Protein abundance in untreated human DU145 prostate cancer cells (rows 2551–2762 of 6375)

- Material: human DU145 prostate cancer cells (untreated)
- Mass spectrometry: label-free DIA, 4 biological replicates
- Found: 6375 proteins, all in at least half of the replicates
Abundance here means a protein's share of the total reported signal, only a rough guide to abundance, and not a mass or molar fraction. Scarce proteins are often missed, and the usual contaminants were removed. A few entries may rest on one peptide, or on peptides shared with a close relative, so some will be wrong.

TRIOBP (TRIO and F-actin-binding protein): 43 ppm; TMED4 (Transmembrane emp24 domain-containing protein 4): 43 ppm; RPF2 (Ribosome production factor 2 homolog): 43 ppm; RRP12 (RRP12-like protein): 43 ppm; OAS3 (2'-5'-oligoadenylate synthase 3): 43 ppm; MRPL37 (Large ribosomal subunit protein mL37): 43 ppm; NDUFS4 (NADH dehydrogenase [ubiquinone] iron-sulfur protein 4, mitochondrial): 43 ppm; TPP1 (Tripeptidyl-peptidase 1): 43 ppm.
GSK3B (Glycogen synthase kinase-3 beta): 43 ppm; GUK1 (Guanylate kinase): 43 ppm; BAZ1B (Tyrosine-protein kinase BAZ1B): 43 ppm; CCNDBP1 (Cyclin-D1-binding protein 1): 43 ppm; ALDH1A3 (Retinaldehyde dehydrogenase 3): 43 ppm; ANKRD13A (Ankyrin repeat domain-containing protein 13A): 42 ppm; XPOT (Exportin-T): 42 ppm; MBOAT7 (Membrane-bound acylglycerophosphatidylinositol O-acyltransferase MBOAT7): 42 ppm.
NDUFB9 (NADH dehydrogenase [ubiquinone] 1 beta subcomplex subunit 9): 42 ppm; PPM1B (Protein phosphatase 1B): 42 ppm; CPPED1 (Serine/threonine-protein phosphatase CPPED1): 42 ppm; OGFOD1 (Prolyl 3-hydroxylase OGFOD1): 42 ppm; CASK (Peripheral plasma membrane protein CASK): 42 ppm; TIMM23 (Mitochondrial import inner membrane translocase subunit Tim23): 42 ppm; MRPL39 (Large ribosomal subunit protein mL39): 42 ppm; ABHD11 (sn-1-specific diacylglycerol lipase ABHD11): 42 ppm.
LAMTOR3 (Ragulator complex protein LAMTOR3): 42 ppm; RBM6 (RNA-binding protein 6): 42 ppm; NDUFB6 (NADH dehydrogenase [ubiquinone] 1 beta subcomplex subunit 6): 42 ppm; SMAP1 (Stromal membrane-associated protein 1): 42 ppm; SLC35A4 (SLC35A4 upstream open reading frame protein): 42 ppm; TBCE (Tubulin-specific chaperone E): 42 ppm; CFAP20 (Cilia- and flagella-associated protein 20): 42 ppm; JMJD6 (Bifunctional arginine demethylase and lysyl-hydroxylase JMJD6): 42 ppm.
CDC27 (Cell division cycle protein 27 homolog): 42 ppm; PDXDC1 (Pyridoxal-dependent decarboxylase domain-containing protein 1): 42 ppm; PNO1 (RNA-binding protein PNO1): 42 ppm; MT-ND2 (NADH-ubiquinone oxidoreductase chain 2): 42 ppm; MPI (Mannose-6-phosphate isomerase): 42 ppm; METTL3 (N(6)-adenosine-methyltransferase catalytic subunit METTL3): 42 ppm; ANAPC7 (Anaphase-promoting complex subunit 7): 42 ppm; CCDC9 (Coiled-coil domain-containing protein 9): 42 ppm.
SPRYD7 (SPRY domain-containing protein 7): 42 ppm; MYO18A (Unconventional myosin-XVIIIa): 42 ppm; HAGH (Hydroxyacylglutathione hydrolase, mitochondrial): 42 ppm; STAG2 (Cohesin subunit SA-2): 42 ppm; PRKCI (Protein kinase C iota type): 42 ppm; VMA21 (Vacuolar ATPase assembly integral membrane protein VMA21): 42 ppm; LYSMD2 (LysM and putative peptidoglycan-binding domain-containing protein 2): 42 ppm; PRKRA (Interferon-inducible double-stranded RNA-dependent protein kinase activator A): 42 ppm.
INCENP (Inner centromere protein): 42 ppm; NUBP2 (Cytosolic Fe-S cluster assembly factor NUBP2): 42 ppm; TMEM30A (Cell cycle control protein 50A): 42 ppm; CTSA (Lysosomal protective protein): 42 ppm; MSI2 (RNA-binding protein Musashi homolog 2): 42 ppm; AIFM2 (Ferroptosis suppressor protein 1): 42 ppm; HLTF (Helicase-like transcription factor): 41 ppm; AKT1S1 (Proline-rich AKT1 substrate 1): 41 ppm.
LRCH3 (DISP complex protein LRCH3): 41 ppm; DPM3 (Dolichol-phosphate mannosyltransferase subunit 3): 41 ppm; NUP35 (Nucleoporin NUP35): 41 ppm; USP9X (Ubiquitin carboxyl-terminal hydrolase 9X): 41 ppm; MRPL17 (Large ribosomal subunit protein bL17m): 41 ppm; MINPP1 (Multiple inositol polyphosphate phosphatase 1): 41 ppm; USP33 (Ubiquitin carboxyl-terminal hydrolase 33): 41 ppm; PALS1 (Protein PALS1): 41 ppm.
EXOSC7 (Exosome complex component RRP42): 41 ppm; OCLN (Occludin): 41 ppm; CWF19L1 (CWF19-like protein 1): 41 ppm; LRPAP1 (Alpha-2-macroglobulin receptor-associated protein): 41 ppm; MAK16 (Protein MAK16 homolog): 41 ppm; BIN1 (Myc box-dependent-interacting protein 1): 41 ppm; FOSL1 (Fos-related antigen 1): 41 ppm; FXN (Frataxin, mitochondrial): 41 ppm.
AGRN (Agrin): 41 ppm; METAP1 (Methionine aminopeptidase 1): 41 ppm; COPS3 (COP9 signalosome complex subunit 3): 41 ppm; UBE2S (Ubiquitin-conjugating enzyme E2 S): 41 ppm; FDX1 (Adrenodoxin, mitochondrial): 41 ppm; TAP2 (Antigen peptide transporter 2): 41 ppm; TEX264 (Testis-expressed protein 264): 41 ppm; CD320 (CD320 antigen): 41 ppm.
TMOD2 (Tropomodulin-2): 41 ppm; METTL16 (RNA N(6)-adenosine-methyltransferase METTL16): 41 ppm; RBM7 (RNA-binding protein 7): 41 ppm; DAGLB (Diacylglycerol lipase-beta): 41 ppm; MRE11 (Double-strand break repair protein MRE11): 41 ppm; CUL3 (Cullin-3): 41 ppm; INTS13 (Integrator complex subunit 13): 41 ppm; MARCKSL1 (MARCKS-related protein): 41 ppm.
MRPS34 (Small ribosomal subunit protein mS34): 40 ppm; YME1L1 (ATP-dependent zinc metalloprotease YME1L1): 40 ppm; SOD1 (Superoxide dismutase [Cu-Zn]): 40 ppm; MRPS6 (Small ribosomal subunit protein bS6m): 40 ppm; CNOT9 (CCR4-NOT transcription complex subunit 9): 40 ppm; PRMT3 (Protein arginine N-methyltransferase 3): 40 ppm; BNIP1 (Vesicle transport protein SEC20): 40 ppm; PPP6C (Serine/threonine-protein phosphatase 6 catalytic subunit): 40 ppm.
PM20D2 (Xaa-Arg dipeptidase): 40 ppm; OGFR (Opioid growth factor receptor): 40 ppm; PHF23 (PHD finger protein 23): 40 ppm; RBM15 (RNA-binding protein 15): 40 ppm; TBC1D15 (TBC1 domain family member 15): 40 ppm; PPP1R18 (Phostensin): 40 ppm; PUM2 (Pumilio homolog 2): 40 ppm; APH1A (Gamma-secretase subunit APH-1A): 40 ppm.
ABHD10 (Palmitoyl-protein thioesterase ABHD10, mitochondrial): 40 ppm; SAAL1 (Protein SAAL1): 40 ppm; LIG1 (DNA ligase 1): 40 ppm; BRCC3 (Lys-63-specific deubiquitinase BRCC36): 40 ppm; PSME3IP1 (PSME3-interacting protein): 40 ppm; PTRH2 (Peptidyl-tRNA hydrolase 2, mitochondrial): 40 ppm; ALKBH5 (RNA demethylase ALKBH5): 40 ppm; SH3GLB1 (Endophilin-B1): 40 ppm.
PWP1 (Periodic tryptophan protein 1 homolog): 40 ppm; MTHFD1L (Monofunctional C1-tetrahydrofolate synthase, mitochondrial): 40 ppm; PAK1IP1 (p21-activated protein kinase-interacting protein 1): 40 ppm; DNM1 (Dynamin-1): 40 ppm; INTS1 (Integrator complex subunit 1): 40 ppm; RIN1 (Ras and Rab interactor 1): 40 ppm; NXF1 (Nuclear RNA export factor 1): 40 ppm; NELFB (Negative elongation factor B): 40 ppm.
MRPL50 (Large ribosomal subunit protein mL50): 40 ppm; NIP7 (60S ribosome subunit biogenesis protein NIP7 homolog): 40 ppm; REEP6 (Receptor expression-enhancing protein 6): 40 ppm; INTS3 (Integrator complex subunit 3): 40 ppm; TRMT112 (Multifunctional methyltransferase subunit TRM112-like protein): 39 ppm; PPP2R5C (Serine/threonine-protein phosphatase 2A 56 kDa regulatory subunit gamma isoform): 39 ppm; RAB5B (Ras-related protein Rab-5B): 39 ppm; TTC39C (Tetratricopeptide repeat protein 39C): 39 ppm.
UNC93B1 (Protein unc-93 homolog B1): 39 ppm; SETD3 (Actin-histidine N-methyltransferase): 39 ppm; ADD1 (Alpha-adducin): 39 ppm; ECT2 (Protein ECT2): 39 ppm; POLR1B (DNA-directed RNA polymerase I subunit RPA2): 39 ppm; HEMK2 (Methyltransferase HEMK2): 39 ppm; CIT (Citron Rho-interacting kinase): 39 ppm; CUL4A (Cullin-4A): 39 ppm.
ARHGAP17 (Rho GTPase-activating protein 17): 39 ppm; DHX30 (ATP-dependent RNA helicase DHX30): 39 ppm; COA3 (Cytochrome c oxidase assembly factor 3 homolog, mitochondrial): 39 ppm; TIMM8A (Mitochondrial import inner membrane translocase subunit Tim8 A): 39 ppm; TBL3 (Transducin beta-like protein 3): 39 ppm; SLC25A10 (Mitochondrial dicarboxylate carrier): 39 ppm; WBP11 (WW domain-binding protein 11): 39 ppm; PLXNB2 (Plexin-B2): 39 ppm.
ATP2C1 (Calcium-transporting ATPase type 2C member 1): 39 ppm; SGTB (Small glutamine-rich tetratricopeptide repeat-containing protein beta): 39 ppm; PAK1 (Serine/threonine-protein kinase PAK 1): 39 ppm; MYLK (Myosin light chain kinase, smooth muscle): 39 ppm; TBL2 (Transducin beta-like protein 2): 39 ppm; TNKS1BP1 (182 kDa tankyrase-1-binding protein): 39 ppm; SLC7A1 (High affinity cationic amino acid transporter 1): 39 ppm; COPS7B (COP9 signalosome complex subunit 7b): 39 ppm.
MYO3B (Myosin-IIIb): 39 ppm; AACS (Acetoacetyl-CoA synthetase): 39 ppm; MGLL (Monoglyceride lipase): 39 ppm; TMEM41A (Transmembrane protein 41A): 39 ppm; HELLS (Lymphoid-specific helicase): 39 ppm; RBM34 (RNA-binding protein 34): 39 ppm; SCRN2 (Secernin-2): 39 ppm; DNAAF2 (Protein kintoun): 38 ppm.
AURKA (Aurora kinase A): 38 ppm; FMR1 (Fragile X messenger ribonucleoprotein 1): 38 ppm; EIF2AK4 (eIF-2-alpha kinase GCN2): 38 ppm; ARFGEF2 (Brefeldin A-inhibited guanine nucleotide-exchange protein 2): 38 ppm; TIMP1 (Metalloproteinase inhibitor 1): 38 ppm; FBLIM1 (Filamin-binding LIM protein 1): 38 ppm; DOCK7 (Dedicator of cytokinesis protein 7): 38 ppm; FRYL (Protein furry homolog-like): 38 ppm.
SMARCD2 (SWI/SNF-related matrix-associated actin-dependent regulator of chromatin subfamily D member 2): 38 ppm; DAD1 (Dolichyl-diphosphooligosaccharide--protein glycosyltransferase subunit DAD1): 38 ppm; PPP5C (Serine/threonine-protein phosphatase 5): 38 ppm; STARD3NL (STARD3 N-terminal-like protein): 38 ppm; DCAF7 (DDB1- and CUL4-associated factor 7): 38 ppm; USP15 (Ubiquitin carboxyl-terminal hydrolase 15): 38 ppm; SNRNP27 (U4/U6.U5 small nuclear ribonucleoprotein 27 kDa protein): 38 ppm; MXRA7 (Matrix-remodeling-associated protein 7): 38 ppm.
TIMM10 (Mitochondrial import inner membrane translocase subunit Tim10): 38 ppm; TTC4 (Tetratricopeptide repeat protein 4): 38 ppm; RBM28 (RNA-binding protein 28): 38 ppm; PHF6 (PHD finger protein 6): 38 ppm; C8orf82 (UPF0598 protein C8orf82): 38 ppm; STK3 (Serine/threonine-protein kinase 3): 38 ppm; C19orf25 (UPF0449 protein C19orf25): 38 ppm; TOR2A (Torsin-2A): 38 ppm.
ATP6V1H (V-type proton ATPase subunit H): 38 ppm; SUPT4H1 (Transcription elongation factor SPT4): 38 ppm; UBR7 (Putative E3 ubiquitin-protein ligase UBR7): 38 ppm; TRAPPC1 (Trafficking protein particle complex subunit 1): 38 ppm; MMGT1 (ER membrane protein complex subunit 5): 38 ppm; DAXX (Death domain-associated protein 6): 38 ppm; ALDH5A1 (Succinate-semialdehyde dehydrogenase, mitochondrial): 38 ppm; UBXN4 (UBX domain-containing protein 4): 38 ppm.
SDHAF2 (Succinate dehydrogenase assembly factor 2, mitochondrial): 38 ppm; LCLAT1 (Lysocardiolipin acyltransferase 1): 38 ppm; PIN4 (Peptidyl-prolyl cis-trans isomerase NIMA-interacting 4): 38 ppm; RDH14 (Retinol dehydrogenase 14): 38 ppm; THOC3 (THO complex subunit 3): 38 ppm; APOO (MICOS complex subunit MIC26): 38 ppm; RCOR1 (REST corepressor 1): 38 ppm; EMC10 (ER membrane protein complex subunit 10): 38 ppm.
HYPK (Huntingtin-interacting protein K): 38 ppm; GPAT3 (Glycerol-3-phosphate acyltransferase 3): 38 ppm; GINS4 (DNA replication complex GINS protein SLD5): 38 ppm; TMEM43 (Transmembrane protein 43): 38 ppm; ILK (Scaffold protein ILK): 38 ppm; TP53BP1 (TP53-binding protein 1): 38 ppm; FAM3C (Protein FAM3C): 38 ppm; TNFRSF10B (Tumor necrosis factor receptor superfamily member 10B): 38 ppm.
RNF214 (RING finger protein 214): 38 ppm; IFT27 (Intraflagellar transport protein 27 homolog): 37 ppm; RBMS1/RBMS3 (RNA-binding motif, single-stranded-interacting protein 1): 37 ppm; PYM1 (Partner of Y14 and mago): 37 ppm.